Title: Arabidopsis thaliana GMT1, Glycosylinositol phosphorylceramide mannosyl transferase 1 [Q9LY62]

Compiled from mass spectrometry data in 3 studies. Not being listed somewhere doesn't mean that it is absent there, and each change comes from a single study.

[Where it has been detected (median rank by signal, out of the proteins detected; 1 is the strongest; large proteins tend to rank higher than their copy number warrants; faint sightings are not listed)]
* embryo	#840 of 1900 (1 study)

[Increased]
* nitrogen starvation vs control with nitrogen, in Arabidopsis thaliana Col-0 plants: 2.2-fold (n=4)
* nitrogen starvation vs control with nitrogen, in atg5 knockout, in Arabidopsis thaliana plants: 2.5-fold (n=4)
* nitrogen starvation vs control with nitrogen, in atg8 nine-gene mutant, in Arabidopsis thaliana plants: 2.1-fold (n=4)

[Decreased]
* Cvi-0 vs Col-0, imbibed seeds, monosomal fraction, in seeds of Arabidopsis thaliana accession Cvi-0 vs seeds of Arabidopsis thaliana accession Col-0: 3.7-fold (n=3)